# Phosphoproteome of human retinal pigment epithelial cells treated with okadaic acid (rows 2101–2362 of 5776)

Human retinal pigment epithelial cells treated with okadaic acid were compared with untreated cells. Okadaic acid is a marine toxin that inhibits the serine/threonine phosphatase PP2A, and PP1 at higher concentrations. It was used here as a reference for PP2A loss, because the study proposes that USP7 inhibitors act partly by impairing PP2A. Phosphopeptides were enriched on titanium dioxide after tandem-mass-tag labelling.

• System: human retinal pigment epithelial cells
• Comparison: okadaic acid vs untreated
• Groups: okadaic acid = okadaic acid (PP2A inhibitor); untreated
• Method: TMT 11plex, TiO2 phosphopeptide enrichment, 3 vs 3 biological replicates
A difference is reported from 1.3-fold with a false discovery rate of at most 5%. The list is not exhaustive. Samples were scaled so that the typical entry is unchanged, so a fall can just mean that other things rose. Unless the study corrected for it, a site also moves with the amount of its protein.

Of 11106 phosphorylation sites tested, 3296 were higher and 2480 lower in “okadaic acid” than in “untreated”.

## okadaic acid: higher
Nucleolar protein 56 (NOP56 S563) [O00567]: 2.6-fold, 3/3 agree; Serine/threonine-protein kinase TBK1 (TBK1 S716) [Q9UHD2]: 2.6-fold, 3/3 agree; Hsp90 co-chaperone Cdc37 (CDC37 T118) [Q16543]: 2.6-fold, 3/3 agree; Centrosomal protein of 170 kDa (CEP170 S667) [Q5SW79]: 2.6-fold, 3/3 agree; Microtubule-associated protein 1B (MAP1B S2024) [P46821]: 2.6-fold, 3/3 agree; Prelamin-A/C (LMNA S404) [P02545]: 2.6-fold, 3/3 agree; Angiomotin-like protein 2 (AMOTL2 T765) [Q9Y2J4]: 2.6-fold, 3/3 agree; Paraneoplastic antigen Ma2 (PNMA2 S118) [Q9UL42]: 2.6-fold, 3/3 agree; Protein AHNAK2 (AHNAK2 S798) [Q8IVF2]: 2.6-fold, 3/3 agree; Ephrin type-A receptor 2 (EPHA2 S899) [P29317]: 2.6-fold, 3/3 agree; E3 ubiquitin-protein ligase TRIP12 (TRIP12 S987) [Q14669]: 2.6-fold, 3/3 agree; HAUS augmin-like complex subunit 6 (HAUS6 S908) [Q7Z4H7]: 2.6-fold, 3/3 agree; ATP-dependent DNA helicase Q1 (RECQL S636) [P46063]: 2.6-fold, 3/3 agree; Lymphokine-activated killer T-cell-originated protein kinase (PBK S110) [Q96KB5]: 2.6-fold, 3/3 agree; Serine/threonine-protein kinase MARK2 (MARK2 S633) [Q7KZI7]: 2.6-fold, 3/3 agree; Tyrosine-protein phosphatase non-receptor type 14 (PTPN14 S835) [Q15678]: 2.6-fold, 3/3 agree; Protein TANC1 (TANC1 S1503) [Q9C0D5]: 2.6-fold, 3/3 agree; CREB-binding protein (CREBBP S2425) [Q92793]: 2.6-fold, 3/3 agree; Tight junction protein 2 (TJP2 S16) [Q9UDY2]: 2.6-fold, 3/3 agree; Ankyrin repeat and LEM domain-containing protein 2 (ANKLE2 S528) [Q86XL3]: 2.6-fold, 3/3 agree; ADP-ribosylation factor-like protein 3 (ARL3 S5) [P36405]: 2.6-fold, 3/3 agree; Nuclear mitotic apparatus protein 1 (NUMA1 S1840) [Q14980]: 2.6-fold, 3/3 agree; Cold shock domain-containing protein E1 (CSDE1 T761) [O75534]: 2.5-fold, 3/3 agree; SHC-transforming protein 1 (SHC1 S139) [P29353]: 2.5-fold, 3/3 agree; Ribosomal protein S6 kinase delta-1 (RPS6KC1 S528) [Q96S38]: 2.5-fold, 3/3 agree; PHD finger protein 6 (PHF6 S138) [Q8IWS0]: 2.5-fold, 3/3 agree; Microtubule-associated protein 4 (MAP4 S1000) [P27816]: 2.5-fold, 3/3 agree.
U2 snRNP-associated SURP motif-containing protein (U2SURP S9) [O15042]: 2.5-fold, 3/3 agree; Nuclear mitotic apparatus protein 1 (NUMA1 S1830) [Q14980]: 2.5-fold, 3/3 agree; Exportin-1 (XPO1 S1055) [O14980]: 2.5-fold, 3/3 agree; A-kinase anchor protein 11 (AKAP11 S422) [Q9UKA4]: 2.5-fold, 3/3 agree; Negative elongation factor A (NELFA S363) [Q9H3P2]: 2.5-fold, 3/3 agree; Tensin-3 (TNS3 S762) [Q68CZ2]: 2.5-fold, 3/3 agree; Ubiquitin carboxyl-terminal hydrolase 5 (USP5 S779) [P45974]: 2.5-fold, 3/3 agree; Ribosome-binding protein 1 (RRBP1 T196) [Q9P2E9]: 2.5-fold, 3/3 agree; Ataxin-2-like protein (ATXN2L S391) [Q8WWM7]: 2.5-fold, 3/3 agree; WD repeat and HMG-box DNA-binding protein 1 (WDHD1 S374) [O75717]: 2.5-fold, 3/3 agree; Rho guanine nucleotide exchange factor 11 (ARHGEF11 S17) [O15085]: 2.5-fold, 3/3 agree; Spermatogenesis-associated serine-rich protein 2 (SPATS2 S219) [Q86XZ4]: 2.5-fold, 3/3 agree; 5'-AMP-activated protein kinase catalytic subunit alpha-1 (PRKAA1 T482) [Q13131]: 2.5-fold, 3/3 agree; 182 kDa tankyrase-1-binding protein (TNKS1BP1 S1253) [Q9C0C2]: 2.5-fold, 3/3 agree; Microtubule-associated protein 1B (MAP1B S1512) [P46821]: 2.5-fold, 3/3 agree; Caldesmon (CALD1 S73) [Q05682]: 2.5-fold, 3/3 agree; Heat shock protein beta-1 (HSPB1 S83) [P04792]: 2.5-fold, 3/3 agree; Sequestosome-1 (SQSTM1 S224) [Q13501]: 2.5-fold, 3/3 agree; Ubiquitin-associated protein 2-like (UBAP2L S43) [Q14157]: 2.5-fold, 3/3 agree; Chromobox protein homolog 5 (CBX5 S92) [P45973]: 2.5-fold, 3/3 agree; Mitochondrial import receptor subunit TOM22 homolog (TOMM22 S15) [Q9NS69]: 2.5-fold, 3/3 agree; Vimentin (VIM S459) [P08670]: 2.5-fold, 3/3 agree; Cdc42 effector protein 4 (CDC42EP4 S64) [Q9H3Q1]: 2.5-fold, 3/3 agree; Anillin (ANLN S225) [Q9NQW6]: 2.5-fold, 3/3 agree; Neuroblast differentiation-associated protein AHNAK (AHNAK S5735) [Q09666]: 2.5-fold, 3/3 agree; TRAF2 and NCK-interacting protein kinase (TNIK S528) [Q9UKE5]: 2.5-fold, 3/3 agree; Immediate early response gene 5 protein (IER5 S105) [Q5VY09]: 2.5-fold, 3/3 agree.
Cell division cycle protein 27 homolog (CDC27 S435) [P30260]: 2.5-fold, 3/3 agree; Refilin-B (RFLNB S6) [Q8N5W9]: 2.5-fold, 3/3 agree; Protein furry homolog-like (FRYL S2276) [O94915]: 2.5-fold, 3/3 agree; Thyroid hormone receptor-associated protein 3 (THRAP3 S237) [Q9Y2W1]: 2.5-fold, 3/3 agree; Neuron navigator 1 (NAV1 S488) [Q8NEY1]: 2.5-fold, 3/3 agree; Nuclear mitotic apparatus protein 1 (NUMA1 S1991) [Q14980]: 2.5-fold, 3/3 agree; Protein AHNAK2 (AHNAK2 S593) [Q8IVF2]: 2.5-fold, 3/3 agree; TP53-binding protein 1 (TP53BP1 S1002) [Q12888]: 2.5-fold, 3/3 agree; Golgi reassembly-stacking protein 2 (GORASP2 T411) [Q9H8Y8]: 2.5-fold, 3/3 agree; Protein phosphatase 1 regulatory subunit 12A (PPP1R12A S903) [O14974]: 2.5-fold, 3/3 agree; SERPINE1 mRNA-binding protein 1 (SERBP1 S74) [Q8NC51]: 2.5-fold, 3/3 agree; Rab GTPase-binding effector protein 2 (RABEP2 S189 and/or S193) [Q9H5N1]: 2.5-fold, 3/3 agree; RelA-associated inhibitor (PPP1R13L S292) [Q8WUF5]: 2.5-fold, 3/3 agree; Vimentin (VIM S39) [P08670]: 2.5-fold, 3/3 agree; Optineurin (OPTN S513) [Q96CV9]: 2.5-fold, 3/3 agree; Pogo transposable element with ZNF domain (POGZ S746) [Q7Z3K3]: 2.5-fold, 3/3 agree; Synemin (SYNM S1038) [O15061]: 2.5-fold, 3/3 agree; Protein Wiz (WIZ S1480) [O95785]: 2.5-fold, 3/3 agree; Signal recognition particle 19 kDa protein (SRP19 S128) [P09132]: 2.5-fold, 3/3 agree; Intersectin-2 (ITSN2 S210) [Q9NZM3]: 2.5-fold, 3/3 agree; Angiomotin-like protein 2 (AMOTL2 S759) [Q9Y2J4]: 2.5-fold, 3/3 agree; 182 kDa tankyrase-1-binding protein (TNKS1BP1 S1261) [Q9C0C2]: 2.5-fold, 3/3 agree; Microtubule-associated protein 1B (MAP1B S1801) [P46821]: 2.5-fold, 3/3 agree; Centrosomal protein of 170 kDa (CEP170/CEP170P1 S1306) [Q5SW79]: 2.5-fold, 3/3 agree; Importin subunit alpha-1 (KPNA2 S490) [P52292]: 2.5-fold, 3/3 agree; MAP/microtubule affinity-regulating kinase 3 (MARK3 S601) [P27448]: 2.5-fold, 3/3 agree; Signal-induced proliferation-associated 1-like protein 1 (SIPA1L1 S1255) [O43166]: 2.5-fold, 3/3 agree.
Ubiquitin-associated protein 1 (UBAP1 S217) [Q9NZ09]: 2.5-fold, 3/3 agree; E3 SUMO-protein ligase RanBP2 (RANBP2 T1144) [P49792]: 2.5-fold, 3/3 agree; Mediator of RNA polymerase II transcription subunit 1 (MED1 S588) [Q15648]: 2.5-fold, 3/3 agree; Eukaryotic translation initiation factor 4B (EIF4B S309) [P23588]: 2.5-fold, 3/3 agree; mRNA decay activator protein ZFP36 (ZFP36 S323) [P26651]: 2.5-fold, 3/3 agree; Insulin-like growth factor 2 mRNA-binding protein 2 (IGF2BP2 S164) [Q9Y6M1]: 2.5-fold, 3/3 agree; Protein transport protein Sec16A (SEC16A T2054) [O15027]: 2.5-fold, 3/3 agree; Calponin-3 (CNN3/CNN2 S13) [Q15417]: 2.5-fold, 3/3 agree; Eukaryotic translation initiation factor 3 subunit C (EIF3C/EIF3CL S865) [Q99613]: 2.5-fold, 3/3 agree; Dedicator of cytokinesis protein 7 (DOCK7 S1432) [Q96N67]: 2.5-fold, 3/3 agree; Interferon regulatory factor 2-binding protein 2 (IRF2BP2 S240) [Q7Z5L9]: 2.5-fold, 3/3 agree; Transgelin-2 (TAGLN2 S163) [P37802]: 2.5-fold, 3/3 agree; 1-phosphatidylinositol 3-phosphate 5-kinase (PIKFYVE S312) [Q9Y2I7]: 2.5-fold, 3/3 agree; Protein AHNAK2 (AHNAK2 S4185) [Q8IVF2]: 2.5-fold, 3/3 agree; Myotubularin-related protein 12 (MTMR12 S564) [Q9C0I1]: 2.5-fold, 3/3 agree; Synemin (SYNM S1435) [O15061]: 2.5-fold, 3/3 agree; Prothymosin alpha (PTMA S9) [P06454]: 2.5-fold, 3/3 agree; Tight junction protein 2 (TJP2 S440) [Q9UDY2]: 2.5-fold, 3/3 agree; AP2-associated protein kinase 1 (AAK1 S637) [Q2M2I8]: 2.5-fold, 3/3 agree; Heterogeneous nuclear ribonucleoprotein K (HNRNPK S379) [P61978]: 2.5-fold, 3/3 agree; Ribosome-binding protein 1 (RRBP1 S604) [Q9P2E9]: 2.4-fold, 3/3 agree; Neuroblast differentiation-associated protein AHNAK (AHNAK S5031) [Q09666]: 2.4-fold, 3/3 agree; Pleckstrin homology domain-containing family O member 1 (PLEKHO1 S239) [Q53GL0]: 2.4-fold, 3/3 agree; Transcription factor JunD (JUND S90) [P17535]: 2.4-fold, 3/3 agree; Protein LYRIC (MTDH S298) [Q86UE4]: 2.4-fold, 3/3 agree; Protein ITPRID2 (ITPRID2 S318) [P28290]: 2.4-fold, 3/3 agree; Activity-dependent neuroprotector homeobox protein (ADNP S736) [Q9H2P0]: 2.4-fold, 3/3 agree.
Very large A-kinase anchor protein (CRYBG3 S177) [Q68DQ2]: 2.4-fold, 3/3 agree; Dedicator of cytokinesis protein 7 (DOCK7 S888) [Q96N67]: 2.4-fold, 3/3 agree; CLIP-associating protein 2 (CLASP2 S364) [O75122]: 2.4-fold, 3/3 agree; Oxidation resistance protein 1 (OXR1 S201) [Q8N573]: 2.4-fold, 3/3 agree; Transcription intermediary factor 1-beta (TRIM28 S489) [Q13263]: 2.4-fold, 3/3 agree; Oxysterol-binding protein-related protein 11 (OSBPL11 S181) [Q9BXB4]: 2.4-fold, 3/3 agree; Microtubule-associated serine/threonine-protein kinase 4 (MAST4 T1586) [O15021]: 2.4-fold, 3/3 agree; Paired mesoderm homeobox protein 1 (PRRX1 S169) [P54821]: 2.4-fold, 3/3 agree; Polyamine-transporting ATPase 13A3 (ATP13A3 S176) [Q9H7F0]: 2.4-fold, 3/3 agree; Chromobox protein homolog 8 (CBX8 S256) [Q9HC52]: 2.4-fold, 3/3 agree; Biorientation of chromosomes in cell division protein 1-like 1 (BOD1L1 S800) [Q8NFC6]: 2.4-fold, 3/3 agree; A-kinase anchor protein 10, mitochondrial (AKAP10 S7) [O43572]: 2.4-fold, 3/3 agree; Caveolae-associated protein 1 (CAVIN1 T269) [Q6NZI2]: 2.4-fold, 3/3 agree; Mitogen-activated protein kinase kinase kinase kinase 5 (MAP4K5 T333) [Q9Y4K4]: 2.4-fold, 3/3 agree; RNA-binding protein 3 (RBM3 S147) [P98179]: 2.4-fold, 3/3 agree; Methyl-CpG-binding domain protein 3 (MBD3 S85) [O95983]: 2.4-fold, 3/3 agree; Kinetochore protein Nuf2 (NUF2 S171) [Q9BZD4]: 2.4-fold, 3/3 agree; Centrosomal protein of 170 kDa (CEP170 S866) [Q5SW79]: 2.4-fold, 3/3 agree; RNA-binding protein 15 (RBM15 S686) [Q96T37]: 2.4-fold, 3/3 agree; Oxysterol-binding protein-related protein 10 (OSBPL10 S64) [Q9BXB5]: 2.4-fold, 3/3 agree; Uveal autoantigen with coiled-coil domains and ankyrin repeats (UACA S271) [Q9BZF9]: 2.4-fold, 3/3 agree; Probable ATP-dependent RNA helicase DDX17 (DDX17 S671) [Q92841]: 2.4-fold, 3/3 agree; E3 ubiquitin-protein ligase makorin-2 (MKRN2 S115) [Q9H000]: 2.4-fold, 3/3 agree.

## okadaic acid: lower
Lamina-associated polypeptide 2, isoform alpha (TMPO S424) [P42166]: 1.5-fold, 3/3 agree; Autophagy-related protein 9A (ATG9A S18) [Q7Z3C6]: 1.5-fold, 3/3 agree; Clathrin heavy chain 1 (CLTC T394) [Q00610]: 1.5-fold, 3/3 agree; Membrane-bound glycerophospholipid O-acyltransferase 2 (MBOAT2 T474) [Q6ZWT7]: 1.5-fold, 3/3 agree; Nuclear ubiquitous casein and cyclin-dependent kinase substrate 1 (NUCKS1 S223) [Q9H1E3]: 1.5-fold, 3/3 agree; Hepatoma-derived growth factor (HDGF S202) [P51858]: 1.5-fold, 3/3 agree; Serine/arginine repetitive matrix protein 1 (SRRM1 S665) [Q8IYB3]: 1.5-fold, 3/3 agree; Oxysterol-binding protein-related protein 3 (OSBPL3 S304) [Q9H4L5]: 1.5-fold, 3/3 agree; Eukaryotic translation initiation factor 2 subunit 2 (EIF2S2 S2) [P20042]: 1.5-fold, 3/3 agree; Neuroblast differentiation-associated protein AHNAK (AHNAK S501) [Q09666]: 1.5-fold, 3/3 agree; Mitotic-spindle organizing protein 2B (MZT2B S152) [Q6NZ67]: 1.5-fold, 3/3 agree; Surfeit locus protein 6 (SURF6 S138) [O75683]: 1.5-fold, 3/3 agree; Bromodomain-containing protein 3 (BRD3 S263) [Q15059]: 1.5-fold, 3/3 agree; Bcl-2-associated transcription factor 1 (BCLAF1 S648) [Q9NYF8]: 1.5-fold, 3/3 agree; Probable ATP-dependent RNA helicase DDX23 (DDX23 S14) [Q9BUQ8]: 1.5-fold, 3/3 agree; Protein PRRC2A (PRRC2A S342 and/or S350) [P48634]: 1.5-fold, 3/3 agree; Treacle protein (TCOF1 T1466) [Q13428]: 1.5-fold, 3/3 agree; Serine/arginine repetitive matrix protein 2 (SRRM2 S1519) [Q9UQ35]: 1.5-fold, 3/3 agree; Supervillin (SVIL S221) [O95425]: 1.5-fold, 3/3 agree; Histone-lysine N-methyltransferase, H3 lysine-79 specific (DOT1L S1104) [Q8TEK3]: 1.5-fold, 3/3 agree; 28 kDa heat- and acid-stable phosphoprotein (PDAP1 Y70) [Q13442]: 1.5-fold, 3/3 agree; Brefeldin A-inhibited guanine nucleotide-exchange protein 1 (ARFGEF1 S52) [Q9Y6D6]: 1.5-fold, 3/3 agree; Serine/arginine repetitive matrix protein 2 (SRRM2 S2426) [Q9UQ35]: 1.5-fold, 3/3 agree; Tight junction protein 2 (TJP2 S702) [Q9UDY2]: 1.5-fold, 3/3 agree; Probable ATP-dependent RNA helicase DDX23 (DDX23 S16) [Q9BUQ8]: 1.5-fold, 3/3 agree.
Breast cancer metastasis-suppressor 1 (BRMS1 S237) [Q9HCU9]: 1.5-fold, 3/3 agree; N-acetylneuraminate-9-phosphate synthase (NANS S275) [Q9NR45]: 1.5-fold, 3/3 agree; Ribosome biogenesis protein BOP1 (BOP1 S126 and/or S127) [Q14137]: 1.5-fold, 3/3 agree; CCAAT/enhancer-binding protein zeta (CEBPZ S629) [Q03701]: 1.5-fold, 3/3 agree; Receptor-binding cancer antigen expressed on SiSo cells (EBAG9 S36) [O00559]: 1.5-fold, 3/3 agree; Cleavage stimulation factor subunit 3 (CSTF3 S691) [Q12996]: 1.5-fold, 3/3 agree; Cyclin-dependent kinase 12 (CDK12 S341) [Q9NYV4]: 1.5-fold, 3/3 agree; Programmed cell death protein 5 (PDCD5 S119) [O14737]: 1.5-fold, 3/3 agree; Nucleolar and coiled-body phosphoprotein 1 (NOLC1 T607) [Q14978]: 1.5-fold, 3/3 agree; EH domain-containing protein 2 (EHD2 S438) [Q9NZN4]: 1.5-fold, 3/3 agree; TRAF-type zinc finger domain-containing protein 1 (TRAFD1 S415) [O14545]: 1.5-fold, 3/3 agree; DNA replication licensing factor MCM3 (MCM3 T713) [P25205]: 1.5-fold, 3/3 agree; Transcriptional regulator ATRX (ATRX S876) [P46100]: 1.5-fold, 3/3 agree; Bcl-2-associated transcription factor 1 (BCLAF1 S512) [Q9NYF8]: 1.5-fold, 3/3 agree; Transmembrane channel-like protein 8 (TMC8 S522) [Q8IU68]: 1.5-fold, 3/3 agree; Tyrosine-protein kinase BAZ1B (BAZ1B S345) [Q9UIG0]: 1.5-fold, 3/3 agree; Drebrin (DBN1 S142) [Q16643]: 1.5-fold, 3/3 agree; Thyroid hormone receptor-associated protein 3 (THRAP3 Y54) [Q9Y2W1]: 1.5-fold, 3/3 agree; Nuclear autoantigenic sperm protein (NASP S726) [P49321]: 1.5-fold, 3/3 agree; Nuclear ubiquitous casein and cyclin-dependent kinase substrate 1 (NUCKS1 S214) [Q9H1E3]: 1.5-fold, 3/3 agree; RNA exonuclease 1 homolog (REXO1 S459) [Q8N1G1]: 1.5-fold, 3/3 agree; General vesicular transport factor p115 (USO1 S942) [O60763]: 1.5-fold, 3/3 agree; Heat shock protein HSP 90-alpha (HSP90AA1 S231) [P07900]: 1.5-fold, 3/3 agree; Extended synaptotagmin-2 (ESYT2 S758) [A0FGR8]: 1.5-fold, 3/3 agree; Protein IWS1 homolog (IWS1 S313) [Q96ST2]: 1.5-fold, 3/3 agree.
Matrin-3 (MATR3 S621) [P43243]: 1.5-fold, 3/3 agree; HIRA-interacting protein 3 (HIRIP3 S159) [Q9BW71]: 1.5-fold, 3/3 agree; Serine/arginine repetitive matrix protein 1 (SRRM1 T614) [Q8IYB3]: 1.5-fold, 3/3 agree; Denticleless protein homolog (DTL T516) [Q9NZJ0]: 1.5-fold, 3/3 agree; Serine/threonine-protein kinase 26 (STK26 S246) [Q9P289]: 1.5-fold, 3/3 agree; Protein IWS1 homolog (IWS1 S398) [Q96ST2]: 1.5-fold, 3/3 agree; Cyclin-dependent kinase 12 (CDK12 S359) [Q9NYV4]: 1.5-fold, 3/3 agree; Serine/threonine-protein kinase MRCK alpha (CDC42BPA S1719) [Q5VT25]: 1.5-fold, 3/3 agree; Neurogenic locus notch homolog protein 2 (NOTCH2 S1778) [Q04721]: 1.5-fold, 3/3 agree; Elongation factor 1-delta (EEF1D S162) [P29692]: 1.5-fold, 3/3 agree; Protein ELYS (AHCTF1 S1218) [Q8WYP5]: 1.5-fold, 3/3 agree; N-alpha-acetyltransferase 10 (NAA10 S205) [P41227]: 1.5-fold, 3/3 agree; Protein SCAF11 (SCAF11 S830) [Q99590]: 1.5-fold, 3/3 agree; Chaperone Ric-8A (RIC8A S436) [Q9NPQ8]: 1.5-fold, 3/3 agree; Brefeldin A-inhibited guanine nucleotide-exchange protein 2 (ARFGEF2 S1528) [Q9Y6D5]: 1.5-fold, 3/3 agree; Kinesin light chain 2 (KLC2 S582) [Q9H0B6]: 1.5-fold, 3/3 agree; Myosin light chain kinase, smooth muscle (MYLK S305) [Q15746]: 1.5-fold, 3/3 agree; Periodic tryptophan protein 1 homolog (PWP1 S50) [Q13610]: 1.5-fold, 3/3 agree; Cyclin-dependent kinase 13 (CDK13 S337 and/or S340 and/or S349) [Q14004]: 1.5-fold, 3/3 agree; MKI67 FHA domain-interacting nucleolar phosphoprotein (NIFK T223) [Q9BYG3]: 1.5-fold, 3/3 agree; DnaJ homolog subfamily C member 21 (DNAJC21 S370) [Q5F1R6]: 1.5-fold, 3/3 agree; PHD finger protein 21A (PHF21A T603) [Q96BD5]: 1.5-fold, 3/3 agree; Cyclin-K (CCNK S340) [O75909]: 1.5-fold, 3/3 agree; Sorting nexin-24 (SNX24 S116) [Q9Y343]: 1.5-fold, 3/3 agree; Cyclin-dependent kinase 13 (CDK13 S436) [Q14004]: 1.5-fold, 3/3 agree.
ELKS/Rab6-interacting/CAST family member 1 (ERC1/ERC2 S191) [Q8IUD2]: 1.5-fold, 3/3 agree; TP53-binding protein 1 (TP53BP1 T548) [Q12888]: 1.5-fold, 3/3 agree; RNA polymerase-associated protein LEO1 (LEO1 S171 and/or S179) [Q8WVC0]: 1.5-fold, 3/3 agree; Serine-rich coiled-coil domain-containing protein 2 (CCSER2 S206) [Q9H7U1]: 1.5-fold, 3/3 agree; Probable ATP-dependent RNA helicase DDX20 (DDX20 S677) [Q9UHI6]: 1.5-fold, 3/3 agree; Serine/arginine repetitive matrix protein 2 (SRRM2 S802) [Q9UQ35]: 1.5-fold, 3/3 agree; Rho guanine nucleotide exchange factor 11 (ARHGEF11 S1458) [O15085]: 1.5-fold, 3/3 agree; MAP7 domain-containing protein 1 (MAP7D1 S125) [Q3KQU3]: 1.5-fold, 3/3 agree; SRA stem-loop-interacting RNA-binding protein, mitochondrial (SLIRP S102) [Q9GZT3]: 1.5-fold, 3/3 agree; Protein SCAF11 (SCAF11 S832) [Q99590]: 1.5-fold, 3/3 agree; WD and tetratricopeptide repeats protein 1 (WDTC1 S511) [Q8N5D0]: 1.5-fold, 3/3 agree; Coiled-coil domain-containing protein 18 (CCDC18 S1355) [Q5T9S5]: 1.5-fold, 3/3 agree; E3 SUMO-protein ligase RanBP2 (RANBP2 S778) [P49792]: 1.5-fold, 3/3 agree; Serine/arginine repetitive matrix protein 1 (SRRM1 S209 and/or S211) [Q8IYB3]: 1.5-fold, 3/3 agree; Thyroid hormone receptor-associated protein 3 (THRAP3 S49 and/or S51) [Q9Y2W1]: 1.5-fold, 3/3 agree; Serum response factor-binding protein 1 (SRFBP1 S203) [Q8NEF9]: 1.5-fold, 3/3 agree; Unconventional myosin-Ic (MYO1C S736) [O00159]: 1.5-fold, 3/3 agree; [F-actin]-monooxygenase MICAL3 (MICAL3 S977) [Q7RTP6]: 1.5-fold, 3/3 agree; Receptor expression-enhancing protein 4 (REEP4 S194) [Q9H6H4]: 1.5-fold, 3/3 agree; Methylthioribulose-1-phosphate dehydratase (APIP S87) [Q96GX9]: 1.5-fold, 3/3 agree; Zinc finger CCCH domain-containing protein 13 (ZC3H13 S77) [Q5T200]: 1.5-fold, 3/3 agree; Putative RNA-binding protein Luc7-like 1 (LUC7L S363) [Q9NQ29]: 1.5-fold, 3/3 agree; Torsin-1A-interacting protein 1 (TOR1AIP1 S79) [Q5JTV8]: 1.5-fold, 3/3 agree; Nuclear speckle splicing regulatory protein 1 (NSRP1 S33) [Q9H0G5]: 1.5-fold, 3/3 agree; Splicing factor, arginine/serine-rich 19 (SCAF1 T976) [Q9H7N4]: 1.5-fold, 3/3 agree.
Remodeling and spacing factor 1 (RSF1 S1345) [Q96T23]: 1.5-fold, 3/3 agree; Probable JmjC domain-containing histone demethylation protein 2C (JMJD1C S652) [Q15652]: 1.5-fold, 3/3 agree; Serine/arginine repetitive matrix protein 2 (SRRM2 S992) [Q9UQ35]: 1.5-fold, 3/3 agree; PWWP domain-containing protein 2A (PWWP2A S81) [Q96N64]: 1.5-fold, 3/3 agree; HIRA-interacting protein 3 (HIRIP3 S160) [Q9BW71]: 1.5-fold, 3/3 agree; Zinc finger CCCH domain-containing protein 13 (ZC3H13 S877) [Q5T200]: 1.5-fold, 3/3 agree; Protein LSM14 homolog A (LSM14A S216) [Q8ND56]: 1.5-fold, 3/3 agree; Serine/arginine repetitive matrix protein 2 (SRRM2 S1383) [Q9UQ35]: 1.5-fold, 3/3 agree; 17S U2 SnRNP complex component HTATSF1 (HTATSF1 S616) [O43719]: 1.5-fold, 3/3 agree; LIM domain and actin-binding protein 1 (LIMA1 S371) [Q9UHB6]: 1.5-fold, 3/3 agree; Peptidyl-prolyl cis-trans isomerase D (PPID Y246) [Q08752]: 1.5-fold, 3/3 agree; Histone-lysine N-methyltransferase EHMT2 (EHMT2 S119) [Q96KQ7]: 1.5-fold, 3/3 agree; Histone-lysine N-methyltransferase SUV39H2 (SUV39H2 S381 and/or S384) [Q9H5I1]: 1.5-fold, 3/3 agree; Histone H1.5 (H1-5 S18) [P16401]: 1.5-fold, 3/3 agree; CLK4-associating serine/arginine rich protein (CLASRP S285) [Q8N2M8]: 1.5-fold, 3/3 agree; Tuftelin-interacting protein 11 (TFIP11 S98) [Q9UBB9]: 1.5-fold, 3/3 agree; Density-regulated protein (DENR S73) [O43583]: 1.5-fold, 3/3 agree; Apoptosis-stimulating of p53 protein 2 (TP53BP2 S698) [Q13625]: 1.5-fold, 3/3 agree; ETS-related transcription factor Elf-1 (ELF1 S334) [P32519]: 1.5-fold, 3/3 agree; Caveolin-1 (CAV1 S37) [Q03135]: 1.5-fold, 3/3 agree; Leucine-rich repeat and WD repeat-containing protein 1 (LRWD1 S212) [Q9UFC0]: 1.5-fold, 3/3 agree; Splicing factor, suppressor of white-apricot homolog (SFSWAP S870) [Q12872]: 1.5-fold, 3/3 agree; Splicing factor, suppressor of white-apricot homolog (SFSWAP S866) [Q12872]: 1.5-fold, 3/3 agree; Cullin-4B (CUL4B T49) [Q13620]: 1.5-fold, 3/3 agree; Splicing regulatory glutamine/lysine-rich protein 1 (SREK1 S404 and/or S406 and/or S408) [Q8WXA9]: 1.5-fold, 3/3 agree.
Microtubule-actin cross-linking factor 1, isoforms 1/2/3/4/5 (MACF1 S4496) [Q9UPN3]: 1.5-fold, 3/3 agree; Transmembrane protein 11, mitochondrial (TMEM11 S17) [P17152]: 1.5-fold, 3/3 agree; Nucleolin (NCL S28) [P19338]: 1.5-fold, 3/3 agree; 28 kDa heat- and acid-stable phosphoprotein (PDAP1 S63) [Q13442]: 1.5-fold, 3/3 agree; GTP-binding protein 4 (GTPBP4 S468 and/or S470) [Q9BZE4]: 1.5-fold, 3/3 agree; Armadillo repeat-containing X-linked protein 3 (ARMCX3 S61) [Q9UH62]: 1.5-fold, 3/3 agree.